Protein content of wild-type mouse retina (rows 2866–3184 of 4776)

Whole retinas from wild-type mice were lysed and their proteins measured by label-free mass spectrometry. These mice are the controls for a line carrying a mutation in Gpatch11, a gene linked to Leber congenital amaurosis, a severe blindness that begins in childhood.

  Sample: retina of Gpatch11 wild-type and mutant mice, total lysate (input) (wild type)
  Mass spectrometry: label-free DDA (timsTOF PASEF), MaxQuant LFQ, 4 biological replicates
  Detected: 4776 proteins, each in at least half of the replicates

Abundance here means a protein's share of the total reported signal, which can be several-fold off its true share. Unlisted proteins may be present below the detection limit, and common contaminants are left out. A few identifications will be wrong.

  Znf143 – Zinc finger protein 143 | 29 ppm
  Mblac2 – Acyl-coenzyme A thioesterase MBLAC2 | 29 ppm
  Agl – Glycogen debranching enzyme | 29 ppm
  Cfap36 – Cilia- and flagella-associated protein 36 | 29 ppm
  Tprg1l – Tumor protein p63-regulated gene 1-like protein | 29 ppm
  Glb1l2 – Beta-galactosidase-1-like protein 2 | 29 ppm
  Nudt4 – Diphosphoinositol polyphosphate phosphohydrolase 2 | 29 ppm
  Eif2b4 – Translation initiation factor eIF2B subunit delta | 29 ppm
  Hsd17b11 – Estradiol 17-beta-dehydrogenase 11 | 29 ppm
  Eml1 – Echinoderm microtubule-associated protein-like 1 | 29 ppm
  Arid1a – AT-rich interactive domain-containing protein 1A | 29 ppm
  Cdc16 – Cell division cycle protein 16 homolog | 29 ppm
  Pym1 – Partner of Y14 and mago | 29 ppm
  Msh6 – DNA mismatch repair protein Msh6 | 29 ppm
  Ccdc124 – Coiled-coil domain-containing protein 124 | 29 ppm
  Vps52 – Vacuolar protein sorting-associated protein 52 homolog | 29 ppm
  Crlf3 – Cytokine receptor-like factor 3 | 29 ppm
  Hspa13 – Heat shock 70 kDa protein 13 | 29 ppm
  Tfip11 – Tuftelin-interacting protein 11 | 29 ppm
  Tmsb10 – Thymosin beta-10 | 29 ppm
  Isoc2a – Isochorismatase domain-containing protein 2A | 29 ppm
  Myh11 – Myosin-11 | 29 ppm
  Arhgef9 – Rho guanine nucleotide exchange factor 9 | 29 ppm
  Prrc2a – Protein PRRC2A | 29 ppm
  Uba5 – Ubiquitin-like modifier-activating enzyme 5 | 29 ppm
  Kcnab2 – Voltage-gated potassium channel subunit beta-2 | 29 ppm
  Akap12 – A-kinase anchor protein 12 | 29 ppm
  Abca13 – ATP-binding cassette sub-family A member 13 | 29 ppm
  Lpcat1 – Lysophosphatidylcholine acyltransferase 1 | 29 ppm
  Atp2c1 – Calcium-transporting ATPase type 2C member 1 | 29 ppm
  Lgals1 – Galectin-1 | 29 ppm
  Micos13 – MICOS complex subunit MIC13 | 29 ppm
  Hccs – Holocytochrome c-type synthase | 29 ppm
  Wdr13 – WD repeat-containing protein 13 | 29 ppm
  Rab39b – Ras-related protein Rab-39B | 29 ppm
  Pelp1 – Proline-, glutamic acid- and leucine-rich protein 1 | 29 ppm
  Ccnk – Cyclin-K | 29 ppm
  Mbnl1 – Muscleblind-like protein 1 | 29 ppm
  Bola1 – BolA-like protein 1 | 29 ppm
  Arl2 – ADP-ribosylation factor-like protein 2 | 29 ppm
  Brd2 – Bromodomain-containing protein 2 | 29 ppm
  Scarb2 – Lysosome membrane protein 2 | 29 ppm
  Prpf3 – U4/U6 small nuclear ribonucleoprotein Prp3 | 29 ppm
  Nenf – Neudesin | 29 ppm
  Eny2 – Transcription and mRNA export factor ENY2 | 29 ppm
  Syn3 – Synapsin-3 | 29 ppm
  Parn – Poly(A)-specific ribonuclease PARN | 29 ppm
  Araf – Serine/threonine-protein kinase A-Raf | 28 ppm
  Ift22 – Intraflagellar transport protein 22 homolog | 28 ppm
  Faf1 – FAS-associated factor 1 | 28 ppm
  Mvk – Mevalonate kinase | 28 ppm
  Gtf2e1 – General transcription factor IIE subunit 1 | 28 ppm
  Nudcd2 – NudC domain-containing protein 2 | 28 ppm
  Vcpip1 – Deubiquitinating protein VCPIP1 | 28 ppm
  Igsf21 – Immunoglobulin superfamily member 21 | 28 ppm
  Ttc8 – Tetratricopeptide repeat protein 8 | 28 ppm
  Eno3 – Beta-enolase | 28 ppm
  Umps – Uridine 5'-monophosphate synthase | 28 ppm
  Lclat1 – Lysocardiolipin acyltransferase 1 | 28 ppm
  Kcnv2 – Potassium voltage-gated channel subfamily V member 2 | 28 ppm
  Trappc6b – Trafficking protein particle complex subunit 6B | 28 ppm
  Atxn2 – Ataxin-2 | 28 ppm
  Ocrl – Inositol polyphosphate 5-phosphatase OCRL | 28 ppm
  Mtmr9 – Myotubularin-related protein 9 | 28 ppm
  Hspa2 – Heat shock-related 70 kDa protein 2 | 28 ppm
  Pex3 – Peroxisomal biogenesis factor 3 | 28 ppm
  Prkab1 – 5'-AMP-activated protein kinase subunit beta-1 | 28 ppm
  Dcaf8 – DDB1- and CUL4-associated factor 8 | 28 ppm
  Pcp2 – Purkinje cell protein 2 | 28 ppm
  Flot1 – Flotillin-1 | 28 ppm
  Pcyox1l – Prenylcysteine oxidase 1-like | 28 ppm
  Ap3s2 – AP-3 complex subunit sigma-2 | 28 ppm
  Rock2 – Rho-associated protein kinase 2 | 28 ppm
  Adarb1 – Double-stranded RNA-specific editase 1 | 28 ppm
  Purg – Purine-rich element-binding protein gamma | 28 ppm
  Qrich1 – Transcriptional regulator QRICH1 | 28 ppm
  Exosc5 – Exosome complex component RRP46 | 28 ppm
  Cmtm4 – CKLF-like MARVEL transmembrane domain-containing protein 4 | 28 ppm
  Nt5dc3 – 5'-nucleotidase domain-containing protein 3 | 28 ppm
  Arhgap44 – Rho GTPase-activating protein 44 | 28 ppm
  Emd – Emerin | 28 ppm
  Stk24 – Serine/threonine-protein kinase 24 | 28 ppm
  Tp53bp1 – TP53-binding protein 1 | 28 ppm
  Eed – Polycomb protein EED | 28 ppm
  Armc8 – Armadillo repeat-containing protein 8 | 28 ppm
  Ubac2 – Ubiquitin-associated domain-containing protein 2 | 28 ppm
  Trim25 – E3 ubiquitin/ISG15 ligase TRIM25 | 27 ppm
  Zfp41 – Zinc finger protein 41 | 27 ppm
  Nrbp1 – Nuclear receptor-binding protein | 27 ppm
  Dpy19l1 – Protein C-mannosyl-transferase DPY19L1 | 27 ppm
  Avl9 – Late secretory pathway protein AVL9 homolog | 27 ppm
  Fntb – Protein farnesyltransferase subunit beta | 27 ppm
  Trarg1 – Trafficking regulator of GLUT4 1 | 27 ppm
  Cacnb4 – Voltage-dependent L-type calcium channel subunit beta-4 | 27 ppm
  Vps35l – VPS35 endosomal protein-sorting factor-like | 27 ppm
  Babam2 – BRISC and BRCA1-A complex member 2 | 27 ppm
  Reps1 – RalBP1-associated Eps domain-containing protein 1 | 27 ppm
  Gatad2b – Transcriptional repressor p66-beta | 27 ppm
  Cyth1/Cyth2 – Cytohesin-1 | 27 ppm
  Slc12a6 – Solute carrier family 12 member 6 | 27 ppm
  Pmpcb – Mitochondrial-processing peptidase subunit beta | 27 ppm
  Plxna4 – Plexin-A4 | 27 ppm
  Celf4 – CUGBP Elav-like family member 4 | 27 ppm
  Mri1 – Methylthioribose-1-phosphate isomerase | 27 ppm
  Vti1b – Vesicle transport through interaction with t-SNAREs homolog 1B | 27 ppm
  Tom1 – Target of Myb1 membrane trafficking protein | 27 ppm
  Rbm15 – RNA-binding protein 15 | 27 ppm
  Clic6 – Chloride intracellular channel protein 6 | 27 ppm
  Them6 – Protein THEM6 | 27 ppm
  Paf1 – RNA polymerase II-associated factor 1 homolog | 27 ppm
  Ctsa – Lysosomal protective protein | 27 ppm
  Acy1 – Aminoacylase-1 | 27 ppm
  Rdh14 – Retinol dehydrogenase 14 | 27 ppm
  Cpox – Oxygen-dependent coproporphyrinogen-III oxidase, mitochondrial | 27 ppm
  Cat – Catalase | 27 ppm
  Timm13 – Mitochondrial import inner membrane translocase subunit Tim13 | 27 ppm
  Elp2 – Elongator complex protein 2 | 27 ppm
  Adss2 – Adenylosuccinate synthetase isozyme 2 | 27 ppm
  Serf2 – Small EDRK-rich factor 2 | 27 ppm
  Pik3r4 – Phosphoinositide 3-kinase regulatory subunit 4 | 27 ppm
  Pdcd4 – Programmed cell death protein 4 | 27 ppm
  Micu3 – Calcium uptake protein 3, mitochondrial | 27 ppm
  Bcam – Basal cell adhesion molecule | 27 ppm
  Gnpnat1 – Glucosamine 6-phosphate N-acetyltransferase | 27 ppm
  Aldh4a1 – Delta-1-pyrroline-5-carboxylate dehydrogenase, mitochondrial | 27 ppm
  Epdr1 – Mammalian ependymin-related protein 1 | 27 ppm
  Cyb5r1 – NADH-cytochrome b5 reductase 1 | 27 ppm
  Coro1a – Coronin-1A | 27 ppm
  Tmod3 – Tropomodulin-3 | 27 ppm
  Uimc1 – BRCA1-A complex subunit RAP80 | 27 ppm
  Gtpbp4 – GTP-binding protein 4 | 27 ppm
  Rbm4 – RNA-binding protein 4 | 27 ppm
  Rnf40 – E3 ubiquitin-protein ligase BRE1B | 27 ppm
  Inpp4a – Inositol polyphosphate-4-phosphatase type I A | 27 ppm
  Armcx3 – Armadillo repeat-containing X-linked protein 3 | 27 ppm
  Tmem205 – Transmembrane protein 205 | 27 ppm
  Wdr33 – pre-mRNA 3' end processing protein WDR33 | 27 ppm
  Kcnj10 – ATP-sensitive inward rectifier potassium channel 10 | 27 ppm
  Myl1 – Myosin light chain 1/3, skeletal muscle isoform | 27 ppm
  Cdk9 – Cyclin-dependent kinase 9 | 27 ppm
  Sec61g – Protein transport protein Sec61 subunit gamma | 26 ppm
  Fam234a – Protein FAM234A | 26 ppm
  Ntmt1 – N-terminal Xaa-Pro-Lys N-methyltransferase 1 | 26 ppm
  Tbcd – Tubulin-specific chaperone D | 26 ppm
  Exosc7 – Exosome complex exonuclease RRP42 | 26 ppm
  Naa25 – N-alpha-acetyltransferase 25, NatB auxiliary subunit | 26 ppm
  Hspbp1 – Hsp70-binding protein 1 | 26 ppm
  Rybp – RING1 and YY1-binding protein | 26 ppm
  Slc12a2 – Solute carrier family 12 member 2 | 26 ppm
  Cdv3 – Protein CDV3 | 26 ppm
  Sec11c – Signal peptidase complex catalytic subunit SEC11C | 26 ppm
  Nat14 – Probable N-acetyltransferase 14 | 26 ppm
  Smad2 – Mothers against decapentaplegic homolog 2 | 26 ppm
  Homer1 – Homer protein homolog 1 | 26 ppm
  Pigs – GPI-anchor transamidase component PIGS | 26 ppm
  Sh3glb1 – Endophilin-B1 | 26 ppm
  Itfg1 – T-cell immunomodulatory protein | 26 ppm
  Ptdss1 – Phosphatidylserine synthase 1 | 26 ppm
  Col2a1 – Collagen alpha-1(II) chain | 26 ppm
  Gramd1b – Protein Aster-B | 26 ppm
  Dmap1 – DNA methyltransferase 1-associated protein 1 | 26 ppm
  Tns3 – Tensin-3 | 26 ppm
  Evl – Ena/VASP-like protein | 26 ppm
  Psmg3 – Proteasome assembly chaperone 3 | 26 ppm
  Seh1l – Nucleoporin SEH1 | 26 ppm
  Rprd2 – Regulation of nuclear pre-mRNA domain-containing protein 2 | 26 ppm
  Gak – Cyclin-G-associated kinase | 26 ppm
  Slc25a10 – Mitochondrial dicarboxylate carrier | 26 ppm
  Eps8 – Epidermal growth factor receptor kinase substrate 8 | 26 ppm
  Zc3h14 – Zinc finger CCCH domain-containing protein 14 | 26 ppm
  Mtss2 – Protein MTSS 2 | 26 ppm
  Zc3h15 – Zinc finger CCCH domain-containing protein 15 | 26 ppm
  Lemd2 – LEM domain-containing protein 2 | 26 ppm
  Prkar1b – cAMP-dependent protein kinase type I-beta regulatory subunit | 26 ppm
  Cenpf – LEK1 | 26 ppm
  Oxa1l – Mitochondrial inner membrane protein OXA1L | 26 ppm
  Ufsp2 – Ufm1-specific protease 2 | 26 ppm
  Agpat1 – 1-acyl-sn-glycerol-3-phosphate acyltransferase alpha | 26 ppm
  Ppp4r2 – Serine/threonine-protein phosphatase 4 regulatory subunit 2 | 26 ppm
  Mecr – Enoyl-[acyl-carrier-protein] reductase, mitochondrial | 26 ppm
  Abhd4 – (Lyso)-N-acylphosphatidylethanolamine lipase | 26 ppm
  Nudt11/Nudt10 – Diphosphoinositol polyphosphate phosphohydrolase 3-beta | 26 ppm
  Bbs5 – BBSome complex member BBS5 | 26 ppm
  Ythdf1 – YTH domain-containing family protein 1 | 26 ppm
  Dnajc10 – DnaJ homolog subfamily C member 10 | 26 ppm
  Traf3 – TNF receptor-associated factor 3 | 26 ppm
  Pax6 – Paired box protein Pax-6 | 26 ppm
  Nefh – Neurofilament heavy polypeptide | 26 ppm
  Chp1 – Calcineurin B homologous protein 1 | 26 ppm
  Nudt9 – ADP-ribose pyrophosphatase, mitochondrial | 26 ppm
  Gaa – Lysosomal alpha-glucosidase | 26 ppm
  Calcoco1 – Calcium-binding and coiled-coil domain-containing protein 1 | 26 ppm
  Ptcd3 – Small ribosomal subunit protein mS39 | 25 ppm
  Pbrm1 – Protein polybromo-1 | 25 ppm
  Lpcat2 – Lysophosphatidylcholine acyltransferase 2 | 25 ppm
  Brpf1 – Peregrin | 25 ppm
  Ythdf3 – YTH domain-containing family protein 3 | 25 ppm
  Pigt – GPI-anchor transamidase component PIGT | 25 ppm
  Psap – Prosaposin | 25 ppm
  Golph3 – Golgi phosphoprotein 3 | 25 ppm
  Nup88 – Nuclear pore complex protein Nup88 | 25 ppm
  Synrg – Synergin gamma | 25 ppm
  Rcor1 – REST corepressor 1 | 25 ppm
  Stard10 – START domain-containing protein 10 | 25 ppm
  Nudt2 – Bis(5'-nucleosyl)-tetraphosphatase [asymmetrical] | 25 ppm
  Maip1 – m-AAA protease-interacting protein 1, mitochondrial | 25 ppm
  Prkrip1 – PRKR-interacting protein 1 | 25 ppm
  Gnai3 – Guanine nucleotide-binding protein G(i) subunit alpha-3 | 25 ppm
  Skic3 – Superkiller complex protein 3 | 25 ppm
  Gapvd1 – GTPase-activating protein and VPS9 domain-containing protein 1 | 25 ppm
  Ptp4a2/Ptp4a1 – Protein tyrosine phosphatase type IVA 2 | 25 ppm
  Hdhd5 – Haloacid dehalogenase-like hydrolase domain-containing 5 | 25 ppm
  Mvb12a – Multivesicular body subunit 12A | 25 ppm
  Ppp1r21 – Protein phosphatase 1 regulatory subunit 21 | 25 ppm
  Cpsf2 – Cleavage and polyadenylation specificity factor subunit 2 | 25 ppm
  Irf2bp1 – Interferon regulatory factor 2-binding protein 1 | 25 ppm
  Mon2 – Protein MON2 homolog | 25 ppm
  Sbno1 – Protein strawberry notch homolog 1 | 25 ppm
  Fnta – Protein farnesyltransferase/geranylgeranyltransferase type-1 subunit alpha | 25 ppm
  Cnot9 – CCR4-NOT transcription complex subunit 9 | 25 ppm
  Gna13 – Guanine nucleotide-binding protein subunit alpha-13 | 25 ppm
  Gpkow – G-patch domain and KOW motifs-containing protein | 25 ppm
  Tcp11l1 – T-complex protein 11-like protein 1 | 25 ppm
  Ppp2r2d – Serine/threonine-protein phosphatase 2A 55 kDa regulatory subunit B delta isoform | 25 ppm
  Dda1 – DET1- and DDB1-associated protein 1 | 25 ppm
  Ethe1 – Persulfide dioxygenase ETHE1, mitochondrial | 25 ppm
  Aprt – Adenine phosphoribosyltransferase | 25 ppm
  Tbc1d13 – TBC1 domain family member 13 | 25 ppm
  Flot2 – Flotillin-2 | 25 ppm
  Wasf1 – Actin-binding protein WASF1 | 25 ppm
  Pex14 – Peroxisomal membrane protein PEX14 | 25 ppm
  Ap1s1 – AP-1 complex subunit sigma-1A | 25 ppm
  Gabbr2 – Gamma-aminobutyric acid type B receptor subunit 2 | 25 ppm
  Atg7 – Ubiquitin-like modifier-activating enzyme ATG7 | 25 ppm
  Galm – Galactose mutarotase | 25 ppm
  Slc4a3 – Anion exchange protein 3 | 25 ppm
  Ostf1 – Osteoclast-stimulating factor 1 | 25 ppm
  Adam22 – Disintegrin and metalloproteinase domain-containing protein 22 | 25 ppm
  Abracl – Costars family protein ABRACL | 25 ppm
  Ctps1 – CTP synthase 1 | 25 ppm
  Pccb – Propionyl-CoA carboxylase beta chain, mitochondrial | 25 ppm
  Tmem41b – Transmembrane protein 41B | 25 ppm
  Prune1 – Exopolyphosphatase PRUNE1 | 24 ppm
  Cryzl1 – Quinone oxidoreductase-like protein 1 | 24 ppm
  Tmem38b – Trimeric intracellular cation channel type B | 24 ppm
  Rab27b – Ras-related protein Rab-27B | 24 ppm
  Max – Protein max | 24 ppm
  Elmo2 – Engulfment and cell motility protein 2 | 24 ppm
  Wfs1 – Wolframin | 24 ppm
  Cbr4 – 3-oxoacyl-[acyl-carrier-protein] reductase | 24 ppm
  Cdk5rap3 – CDK5 regulatory subunit-associated protein 3 | 24 ppm
  Srek1 – Splicing regulatory glutamine/lysine-rich protein 1 | 24 ppm
  Vps16 – Vacuolar protein sorting-associated protein 16 homolog | 24 ppm
  Magt1 – Dolichyl-diphosphooligosaccharide--protein glycosyltransferase subunit MAGT1 | 24 ppm
  Eml2 – Echinoderm microtubule-associated protein-like 2 | 24 ppm
  Rabggta – Geranylgeranyl transferase type-2 subunit alpha | 24 ppm
  Csad – Cysteine sulfinic acid decarboxylase | 24 ppm
  Rpl22l1 – Ribosomal protein eL22-like 1 | 24 ppm
  Hycc2 – Hyccin 2 | 24 ppm
  Slk – STE20-like serine/threonine-protein kinase | 24 ppm
  Ccdc136 – Coiled-coil domain-containing protein 136 | 24 ppm
  Diablo – Diablo IAP-binding mitochondrial protein | 24 ppm
  Kifbp – KIF-binding protein | 24 ppm
  Epn2 – Epsin-2 | 24 ppm
  Dync2h1 – Cytoplasmic dynein 2 heavy chain 1 | 24 ppm
  Psmg1 – Proteasome assembly chaperone 1 | 24 ppm
  Slc24a3 – Sodium/potassium/calcium exchanger 3 | 24 ppm
  Spats2 – Spermatogenesis-associated serine-rich protein 2 | 24 ppm
  Myo18a – Unconventional myosin-XVIIIa | 24 ppm
  Lbr – Delta(14)-sterol reductase LBR | 24 ppm
  Fmr1 – Fragile X messenger ribonucleoprotein 1 | 24 ppm
  Ccdc92 – Coiled-coil domain-containing protein 92 | 24 ppm
  Dennd4a – DENN domain containing 4A | 24 ppm
  Ufl1 – E3 UFM1-protein ligase 1 | 24 ppm
  Naa50 – N-alpha-acetyltransferase 50 | 24 ppm
  Epb41l5 – Band 4.1-like protein 5 | 24 ppm
  Yes1 – Tyrosine-protein kinase Yes | 24 ppm
  Rab3b – Ras-related protein Rab-3B | 24 ppm
  Babam1 – BRISC and BRCA1-A complex member 1 | 24 ppm
  Papss1 – Bifunctional 3'-phosphoadenosine 5'-phosphosulfate synthase 1 | 24 ppm
  Nelfcd – Negative elongation factor D | 24 ppm
  Paxbp1 – PAX3- and PAX7-binding protein 1 | 24 ppm
  Acot9/Acot10 – Acyl-coenzyme A thioesterase 9, mitochondrial | 24 ppm
  Grsf1 – G-rich sequence factor 1 | 24 ppm
  Dnajc17 – DnaJ homolog subfamily C member 17 | 24 ppm
  Ppp1r2 – Protein phosphatase inhibitor 2 | 24 ppm
  Slc38a1 – Sodium-coupled neutral amino acid symporter 1 | 24 ppm
  Trafd1 – TRAF-type zinc finger domain-containing protein 1 | 24 ppm
  Trappc9 – Trafficking protein particle complex subunit 9 | 24 ppm
  Pcyt2 – Ethanolamine-phosphate cytidylyltransferase | 24 ppm
  Osbpl9 – Oxysterol-binding protein-related protein 9 | 24 ppm
  Tbcel – Tubulin-specific chaperone cofactor E-like protein | 24 ppm
  Tprkb – EKC/KEOPS complex subunit Tprkb | 24 ppm
  Pfdn4 – Prefoldin subunit 4 | 24 ppm
  Pold2 – DNA polymerase delta subunit 2 | 24 ppm
  Lactbl1 – Lactamase, beta-like 1 | 24 ppm
  Ctps2 – CTP synthase 2 | 24 ppm
  Dlg3 – Disks large homolog 3 | 24 ppm
  Sec22a – Vesicle-trafficking protein SEC22a | 24 ppm
  Fam168a – Protein FAM168A | 24 ppm
  Gfm1 – Elongation factor G, mitochondrial | 24 ppm
  Opcml – Ig-like domain-containing protein | 24 ppm
  Usp11 – Ubiquitin carboxyl-terminal hydrolase 11 | 24 ppm
  Paqr4 – Progestin and adipoQ receptor family member 4 | 24 ppm
  Man2c1 – Alpha-mannosidase 2C1 | 24 ppm
  Creld1 – Protein disulfide isomerase Creld1 | 24 ppm
  Eif2b1 – Translation initiation factor eIF2B subunit alpha | 24 ppm
  Myo7a – Unconventional myosin-VIIa | 24 ppm
  Tmem63b – Mechanosensitive cation channel TMEM63B | 24 ppm
  Atl1 – Atlastin-1 | 24 ppm
  Gpr179 – G-protein coupled receptor 179 | 24 ppm
  Vps11 – Vacuolar protein sorting-associated protein 11 homolog | 24 ppm
  Mccc2 – Methylcrotonoyl-CoA carboxylase beta chain, mitochondrial | 24 ppm
  Mettl26 – Methyltransferase-like 26 | 24 ppm
  Nosip – Nitric oxide synthase-interacting protein | 24 ppm
  Mindy2 – Ubiquitin carboxyl-terminal hydrolase MINDY-2 | 24 ppm
  Dhodh – Dihydroorotate dehydrogenase (quinone), mitochondrial | 24 ppm
  Pten – Phosphatidylinositol 3,4,5-trisphosphate 3-phosphatase and dual-specificity protein phosphatase PTEN | 24 ppm
  Lrrc4b – Leucine-rich repeat-containing protein 4B | 23 ppm